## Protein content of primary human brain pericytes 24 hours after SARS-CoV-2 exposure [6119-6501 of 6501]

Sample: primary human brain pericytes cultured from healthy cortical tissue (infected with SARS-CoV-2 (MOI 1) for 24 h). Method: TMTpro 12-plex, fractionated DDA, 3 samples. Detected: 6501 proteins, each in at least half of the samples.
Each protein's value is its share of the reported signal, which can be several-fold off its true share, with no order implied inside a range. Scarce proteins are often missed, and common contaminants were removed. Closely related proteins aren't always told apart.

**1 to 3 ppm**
3-ketoacyl-CoA thiolase, mitochondrial (ACAA2); Actin, alpha skeletal muscle (ACTA1); Alpha-actinin-3 (ACTN3); A disintegrin and metalloproteinase with thrombospondin motifs 1 (ADAMTS1); Probable inactive tRNA-specific adenosine deaminase-like protein 3 (ADAT3); Adhesion G protein-coupled receptor E2 (ADGRE2); Adenylate kinase isoenzyme 5 (AK5); Mitochondrial 10-formyltetrahydrofolate dehydrogenase (ALDH1L2); Ankyrin repeat domain-containing protein 11 (ANKRD11); Amine oxidase [copper-containing] 2 (AOC2); Amyloid-beta A4 precursor protein-binding family A member 3 (APBA3); Rho guanine nucleotide exchange factor 18 (ARHGEF18); AT-rich interactive domain-containing protein 4B (ARID4B); Cyclic AMP-dependent transcription factor ATF-2 (ATF2).
Cyclic AMP-dependent transcription factor ATF-7 (ATF7); Sarcoplasmic/endoplasmic reticulum calcium ATPase 1 (ATP2A1); UDP-GlcNAc:betaGal beta-1,3-N-acetylglucosaminyltransferase 9 (B3GNT9); Cholinesterase (BCHE); D-beta-hydroxybutyrate dehydrogenase, mitochondrial (BDH1); Protein bicaudal D homolog 1 (BICD1); Bridge-like lipid transfer protein family member 2 (BLTP2); Breast cancer metastasis-suppressor 1 (BRMS1); Protein C1orf43 (C1orf43); Bombesin receptor-activated protein C6orf89 (C6orf89); Caspase activity and apoptosis inhibitor 1 (CAAP1); Caskin-2 (CASKIN2); Protein CC2D2B (CC2D2B); Coiled-coil domain-containing protein 57 (CCDC57).
Cyclin-L1 (CCNL1); Centriolar coiled-coil protein of 110 kDa (CCP110); Cyclin-dependent kinase 11A (CDK11A); Cell adhesion molecule-related/down-regulated by oncogenes (CDON); Centrosomal protein of 63 kDa (CEP63); Chromodomain-helicase-DNA-binding protein 3 (CHD3); Chondroitin sulfate synthase 2 (CHPF); Chromosome transmission fidelity protein 18 homolog (CHTF18); Chloride intracellular channel protein 2 (CLIC2); CCR4-NOT transcription complex subunit 4 (CNOT4); COMM domain-containing protein 7 (COMMD7); CREB-regulated transcription coactivator 2 (CRTC2); Chondroitin sulfate N-acetylgalactosaminyltransferase 1 (CSGALNACT1); CUE domain-containing protein 1 (CUEDC1).
Cytochrome P450 2U1 (CYP2U1); Cytochrome P450 4F12 (CYP4F12); D-2-hydroxyglutarate dehydrogenase, mitochondrial (D2HGDH); mRNA-decapping enzyme 1B (DCP1B); DNA damage-binding protein 2 (DDB2); ATP-dependent RNA helicase DDX19B (DDX19B); DENN domain-containing protein 4B (DENND4B); Protein DENND6A (DENND6A); Dihydroorotate dehydrogenase (quinone), mitochondrial (DHODH); Deoxyhypusine synthase (DHPS); Disks large homolog 3 (DLG3); Dystrophin (DMD); DmX-like protein 2 (DMXL2); Dynamin-3 (DNM3).
Diphthine--ammonia ligase (DPH6); Protein C-mannosyl-transferase DPY19L3 (DPY19L3); ER degradation-enhancing alpha-mannosidase-like protein 2 (EDEM2); Eukaryotic translation initiation factor 1b (EIF1B); Histone acetyltransferase p300 (EP300); Fanconi anemia group I protein (FANCI); F-box/LRR-repeat protein 18 (FBXL18); F-box only protein 3 (FBXO3); FHF complex subunit HOOK-interacting protein 2B (FHIP2B); Galactocerebrosidase (GALC); Galactose mutarotase (GALM); Golgi-associated kinase 1B (GASK1B); Guanylate-binding protein 7 (GBP7); Gem-associated protein 2 (GEMIN2).
Transcriptional activator GLI3 (GLI3); Guanine nucleotide-binding protein subunit beta-like protein 1 (GNB1L); Glycerophosphocholine phosphodiesterase GPCPD1 (GPCPD1); GPN-loop GTPase 3 (GPN3); Golgi pH regulator B (GPR89B); Protein Aster-A (GRAMD1A); G protein-coupled receptor kinase 6 (GRK6); General transcription factor 3C polypeptide 6 (GTF3C6); 5-taurinomethyluridine-[tRNA] synthase subunit GTPB3, mitochondrial (GTPBP3); HAUS augmin-like complex subunit 4 (HAUS4); HEAT repeat-containing protein 6 (HEATR6); Probable E3 ubiquitin-protein ligase HECTD4 (HECTD4); Abasic site processing protein HMCES (HMCES); HMG domain-containing protein 4 (HMGXB4).
BLOC-2 complex member HPS3 (HPS3); Little elongation complex subunit 1 (ICE1); Insulin-like growth factor 2 mRNA-binding protein 1 (IGF2BP1); Interleukin-17 receptor C (IL17RC); Interferon regulatory factor 7 (IRF7); Insulin receptor substrate 1 (IRS1); Integrin beta-8 (ITGB8); 2-oxoglutarate and iron-dependent oxygenase JMJD4 (JMJD4); Transcription factor JunD (JUND); BTB/POZ domain-containing protein KCTD18 (KCTD18); Lysine-specific demethylase 5C (KDM5C); Kinesin heavy chain isoform 5C (KIF5C); Kinesin-like protein KIFC1 (KIFC1); Krueppel-like factor 16 (KLF16).
Histone-lysine N-methyltransferase 2B (KMT2B); Histone-lysine N-methyltransferase 2D (KMT2D); Putative beta-lactamase-like 1 (LACTBL1); Laminin subunit alpha-3 (LAMA3); Leukocyte receptor cluster member 8 (LENG8); Leukemia inhibitory factor receptor (LIFR); DNA ligase 4 (LIG4); G-protein coupled receptor-associated protein LMBRD2 (LMBRD2); Protein-lysine 6-oxidase (LOX); Leucine-rich repeat-containing protein 58 (LRRC58); Alpha-mannosidase 2x (MAN2A2); MAP/microtubule affinity-regulating kinase 3 (MARK3); Microtubule-associated serine/threonine-protein kinase 2 (MAST2); MAU2 chromatid cohesion factor homolog (MAU2).
Methyl-CpG-binding domain protein 4 (MBD4); Mediator of RNA polymerase II transcription subunit 19 (MED19); Myocyte-specific enhancer factor 2D (MEF2D); [F-actin]-monooxygenase MICAL1 (MICAL1); [F-actin]-monooxygenase MICAL3 (MICAL3); Probable E3 ubiquitin-protein ligase MID2 (MID2); MORC family CW-type zinc finger protein 4 (MORC4); M-phase-specific PLK1-interacting protein (MPLKIP); Mitochondrial ribosome-associated GTPase 2 (MTG2); Matrix-remodeling-associated protein 7 (MXRA7); Myosin-3 (MYH3); Myosin-4 (MYH4); Myosin-6 (MYH6); Myosin regulatory light chain 2, ventricular/cardiac muscle isoform (MYL2).
Unconventional myosin-XIX (MYO19); Myopalladin (MYPN); NGFI-A-binding protein 1 (NAB1); Nuclear receptor coactivator 4 (NCOA4); Serine/threonine-protein kinase Nek6 (NEK6); Nestin (NES); Non-homologous end-joining factor 1 (NHEJ1); NLR family member X1 (NLRX1); Nicotinamide riboside kinase 1 (NMRK1); Nocturnin (NOCT); Neurogenic locus notch homolog protein 1 (NOTCH1); GATOR1 complex protein NPRL3 (NPRL3); Out at first protein homolog (OAF); Protocadherin gamma-A10 (PCDHGA10).
Protocadherin gamma-A7 (PCDHGA7); Protocadherin gamma-B1 (PCDHGB1); Probable phosphoglycerate mutase 4 (PGAM4); E3 SUMO-protein ligase PIAS1 (PIAS1); E3 SUMO-protein ligase PIAS2 (PIAS2); Phosphatidylinositol 4,5-bisphosphate 3-kinase catalytic subunit beta isoform (PIK3CB); Pyruvate kinase PKLR (PKLR); Secretory phospholipase A2 receptor (PLA2R1); Urokinase plasminogen activator surface receptor (PLAUR); Phospholipid transfer protein (PLTP); Plexin-A3 (PLXNA3); DNA polymerase alpha catalytic subunit (POLA1); DNA polymerase epsilon subunit 4 (POLE4); DNA polymerase lambda (POLL).
Protein O-mannose kinase (POMK); Serine/threonine-protein phosphatase PP1-gamma catalytic subunit (PPP1CC); Protein phosphatase 1 regulatory subunit 12B (PPP1R12B); Serine/threonine-protein phosphatase 2A 55 kDa regulatory subunit B delta isoform (PPP2R2D); Serine/threonine-protein phosphatase 2A 56 kDa regulatory subunit beta isoform (PPP2R5B); 5'-AMP-activated protein kinase subunit beta-1 (PRKAB1); Peroxiredoxin-like 2C (PRXL2C); Proteasome assembly chaperone 4 (PSMG4); Polypyrimidine tract-binding protein 2 (PTBP2); Pentatricopeptide repeat-containing protein 1, mitochondrial (PTCD1); Receptor-type tyrosine-protein phosphatase R (PTPRR); Pseudouridylate synthase PUS7L (PUS7L); Pyridine nucleotide-disulfide oxidoreductase domain-containing protein 2 (PYROXD2); Coiled-coil domain-containing protein R3HCC1L (R3HCC1L).
Rab11 family-interacting protein 2 (RAB11FIP2); Ras-related protein Rab-30 (RAB30); Retinoic acid-induced protein 1 (RAI1); Transcription factor RelB (RELB); Arginine-glutamic acid dipeptide repeats protein (RERE); Reticulophagy regulator 1 (RETREG1); Ral guanine nucleotide dissociation stimulator-like 2 (RGL2); RANBP2-like and GRIP domain-containing protein 1 (RGPD1); Regulator of G-protein signaling 17 (RGS17); Serine/threonine-protein kinase RIO2 (RIOK2); GTP-binding protein Rit1 (RIT1); 2-5A-dependent ribonuclease (RNASEL); Ribosomal protein S6 kinase beta-2 (RPS6KB2); Ribosomal protein S6 kinase delta-1 (RPS6KC1).
Protein Smaug homolog 1 (SAMD4A); Myotubularin-related protein 13 (SBF2); SEC14-like protein 3 (SEC14L3); Ethanolaminephosphotransferase 1 (SELENOI); Selenide, water dikinase 2 (SEPHS2); Serine incorporator 3 (SERINC3); Sestrin-3 (SESN3); Sphingosine-1-phosphate phosphatase 1 (SGPP1); SH3 domain-binding protein 5-like (SH3BP5L); SHC SH2 domain-binding protein 1 (SHCBP1); SUMO-interacting motif-containing protein 1 (SIMC1); Spindle and kinetochore-associated protein 3 (SKA3); Excitatory amino acid transporter 3 (SLC1A1); Solute carrier family 22 member 3 (SLC22A3).
Mitochondrial ornithine transporter 1 (SLC25A15); Peroxisomal membrane protein PMP34 (SLC25A17); Sodium/hydrogen exchanger 6 (SLC9A6); Sodium/hydrogen exchanger 9B2 (SLC9B2); SWI/SNF-related matrix-associated actin-dependent regulator of chromatin subfamily A-like protein 1 (SMARCAL1); Zinc finger protein SNAI1 (SNAI1); Clathrin coat assembly protein AP180 (SNAP91); U11/U12 small nuclear ribonucleoprotein 48 kDa protein (SNRNP48); Sorting nexin-14 (SNX14); Transcription factor SOX-6 (SOX6); Transcription factor Sp9 (SP9); Sperm-associated antigen 1 (SPAG1); Spatacsin (SPG11); Serine palmitoyltransferase 3 (SPTLC3).
Single-stranded DNA-binding protein 2 (SSBP2); Protein phosphatase Slingshot homolog 1 (SSH1); Lactosylceramide alpha-2,3-sialyltransferase (ST3GAL5); Stonin-2 (STON2); KICSTOR complex protein SZT2 (SZT2); Transcription initiation factor TFIID subunit 2 (TAF2); Transcription initiation factor TFIID subunit 5 (TAF5); Transgelin-3 (TAGLN3); TBC1 domain family member 7 (TBC1D7); Terminal nucleotidyltransferase 5A (TENT5A); Transforming growth factor beta receptor type 3 (TGFBR3); Serine/threonine-protein kinase tousled-like 1 (TLK1); Endosomal/lysosomal proton channel TMEM175 (TMEM175); Transmembrane protein 51 (TMEM51).
Tumor necrosis factor receptor superfamily member 6B (TNFRSF6B); TOX high mobility group box family member 2 (TOX2); E3 ubiquitin-protein ligase TRAF7 (TRAF7); E3 ubiquitin-protein ligase TRIM65 (TRIM65); Tetratricopeptide repeat protein 7B (TTC7B); TELO2-interacting protein 2 (TTI2); Tubulin beta-4A chain (TUBB4A); Tubulin beta-8 chain (TUBB8); Splicing factor U2AF 26 kDa subunit (U2AF1L4); Ubiquitin-conjugating enzyme E2 L5 (UBE2L5); UBX domain-containing protein 2A (UBXN2A); Up-regulator of cell proliferation (URGCP); UDP-glucuronic acid decarboxylase 1 (UXS1); WD repeat and FYVE domain-containing protein 3 (WDFY3).
WD repeat-containing protein 19 (WDR19); WD repeat-containing protein 35 (WDR35); Telomerase Cajal body protein 1 (WRAP53); YEATS domain-containing protein 2 (YEATS2); Zinc finger protein ZFP2 (ZFP2); Zinc finger protein 82 homolog (ZFP82); Zinc finger protein 22 (ZNF22); Zinc finger protein 233 (ZNF233); Zinc finger protein 281 (ZNF281); Zinc finger protein 444 (ZNF444); Zinc finger protein 470 (ZNF470); Zinc finger protein 611 (ZNF611); Zinc finger protein 691 (ZNF691); Zinc finger protein 768 (ZNF768).
Zinc finger HIT domain-containing protein 2 (ZNHIT2); Zinc finger and SCAN domain-containing protein 31 (ZSCAN31); Protein zyg-11 homolog B (ZYG11B).

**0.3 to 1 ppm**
ABC-type organic anion transporter ABCA8 (ABCA8); Lysophosphatidic acid phosphatase type 6 (ACP6); Adiponectin receptor protein 1 (ADIPOR1); Adenosylhomocysteinase 3 (AHCYL2); Aldehyde oxidase (AOX1); AP-1 complex subunit sigma-3 (AP1S3); AP-3 complex subunit mu-2 (AP3M2); Rho guanine nucleotide exchange factor 6 (ARHGEF6); Phospholipid-transporting ATPase IF (ATP11B); BAG family molecular chaperone regulator 4 (BAG4); Bromodomain-containing protein 1 (BRD1); C2 domain-containing protein 3 (C2CD3); Calcium/calmodulin-dependent protein kinase type II subunit beta (CAMK2B); Caspase-2 (CASP2); Cell division cycle-associated protein 2 (CDCA2); Centrosomal protein of 135 kDa (CEP135); Centrosomal protein of 85 kDa (CEP85); Centrosomal protein of 97 kDa (CEP97); Calmegin (CLGN); Chloride intracellular channel protein 5 (CLIC5); Cordon-bleu protein-like 1 (COBLL1); Cyclic AMP-responsive element-binding protein 3-like protein 3 (CREB3L3); Cytochrome P450 4F11 (CYP4F11); Discoidin domain-containing receptor 2 (DDR2); Probable ATP-dependent RNA helicase DDX4 (DDX4); Probable ATP-dependent RNA helicase DDX60-like (DDX60L); Myotonin-protein kinase (DMPK).
2-(3-amino-3-carboxypropyl)histidine synthase subunit 2 (DPH2); Engulfment and cell motility protein 1 (ELMO1); Ephrin type-A receptor 5 (EPHA5); Exocyst complex component 6 (EXOC6); Protein FAM193A (FAM193A); Protocadherin Fat 4 (FAT4); F-box only protein 28 (FBXO28); Guanylate-binding protein 3 (GBP3); Guanylate-binding protein 6 (GBP6); Glycerol-3-phosphate acyltransferase 3 (GPAT3); General transcription factor IIH subunit 1 (GTF2H1); Histone H3.1 (H3C1); Histone H3.2 (H3C15); Host cell factor 2 (HCFC2); Heat shock 70 kDa protein 6 (HSPA6); Little elongation complex subunit 2 (ICE2); Intraflagellar transport protein 122 homolog (IFT122); Intraflagellar transport protein 57 homolog (IFT57); Inhibitor of nuclear factor kappa-B kinase subunit epsilon (IKBKE); Inhibitor of growth protein 1 (ING1); Phosphatidylinositide phosphatase SAC2 (INPP5F); Probable JmjC domain-containing histone demethylation protein 2C (JMJD1C); ER lumen protein-retaining receptor 3 (KDELR3); Krueppel-like factor 12 (KLF12); Kynurenine--oxoglutarate transaminase 1 (KYAT1); La-related protein 1B (LARP1B); La-related protein 6 (LARP6).
Serine/threonine-protein kinase LATS1 (LATS1); Transcription factor MafF (MAFF); Membrane-associated guanylate kinase, WW and PDZ domain-containing protein 1 (MAGI1); Mucosa-associated lymphoid tissue lymphoma translocation protein 1 (MALT1); Mitogen-activated protein kinase kinase kinase 4 (MAP3K4); C-Jun-amino-terminal kinase-interacting protein 3 (MAPK8IP3); Serine/threonine-protein kinase MARK1 (MARK1); Mediator of RNA polymerase II transcription subunit 13 (MED13); Phosphatidylinositol-3,5-bisphosphate 3-phosphatase MTMR14 (MTMR14); Myosin-13 (MYH13); NEDD4-binding protein 2-like 2 (N4BP2L2); N-alpha-acetyltransferase 40 (NAA40); Neurobeachin (NBEA); Neurocalcin-delta (NCALD); Nuclear receptor coactivator 1 (NCOA1); BOS complex subunit NOMO2 (NOMO2); Nuclear receptor subfamily 2 group F member 6 (NR2F6); NTF2-related export protein 2 (NXT2); ORM1-like protein 3 (ORMDL3); Oxysterol-binding protein-related protein 10 (OSBPL10); PAN2-PAN3 deadenylation complex catalytic subunit PAN2 (PAN2); Poly(A) polymerase gamma (PAPOLG); Protocadherin gamma-B2 (PCDHGB2); Protocadherin gamma-B7 (PCDHGB7); Pyroglutamyl-peptidase 1 (PGPEP1); Polyhomeotic-like protein 3 (PHC3); DNA polymerase delta subunit 4 (POLD4).
DNA-directed RNA polymerase, mitochondrial (POLRMT); POTE ankyrin domain family member F (POTEF); Serine protease 23 (PRSS23); RNA-binding protein 47 (RBM47); RecQ-mediated genome instability protein 1 (RMI1); E3 ubiquitin-protein ligase NRDP1 (RNF41); Putative ribosomal protein uL10-like (RPLP0P6); Protein RUFY3 (RUFY3); Protein transport protein Sec61 subunit gamma (SEC61G); Semaphorin-4C (SEMA4C); Pigment epithelium-derived factor (SERPINF1); Histone-lysine N-methyltransferase SETMAR (SETMAR); Solute carrier family 22 member 15 (SLC22A15); Sorting nexin-24 (SNX24); Stromal interaction molecule 2 (STIM2); TBC1 domain family member 9 (TBC1D9); Transcription elongation factor A protein 2 (TCEA2); Transcriptional enhancer factor TEF-5 (TEAD3); Transmembrane protein 39A (TMEM39A); TNFAIP3-interacting protein 2 (TNIP2); Tropomyosin beta chain (TPM2); E3 ubiquitin ligase TRAF3IP2 (TRAF3IP2); Tripartite motif-containing protein 2 (TRIM2); Ubiquitin-conjugating enzyme E2 E2 (UBE2E2); Ubiquitin carboxyl-terminal hydrolase 33 (USP33); Vesicle-associated membrane protein 5 (VAMP5); Zinc finger FYVE domain-containing protein 26 (ZFYVE26).
Zinc finger protein 131 (ZNF131); Zinc finger protein 143 (ZNF143); Zinc finger protein 621 (ZNF621).

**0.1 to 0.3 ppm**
Cysteine protease ATG4B (ATG4B); Calcium-binding protein 39-like (CAB39L); Chromodomain-helicase-DNA-binding protein 9 (CHD9); Death-associated protein kinase 2 (DAPK2); Rho GTPase-activating protein 7 (DLC1); Dystrobrevin alpha (DTNA); Elongation factor 1-alpha 2 (EEF1A2); Homocysteine-responsive endoplasmic reticulum-resident ubiquitin-like domain member 1 protein (HERPUD1); Nucleus accumbens-associated protein 2 (NACC2); Pantothenate kinase 3 (PANK3); Pre-B-cell leukemia transcription factor 2 (PBX2); Phosphatidylinositol 3,4,5-trisphosphate-dependent Rac exchanger 1 protein (PREX1); Ryanodine receptor 1 (RYR1); Cohesin subunit SA-3 (STAG3); Ubiquitin carboxyl-terminal hydrolase 9Y (USP9Y).

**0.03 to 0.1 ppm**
Alcohol dehydrogenase 1C (ADH1C); Tubulin beta 8B (TUBB8B).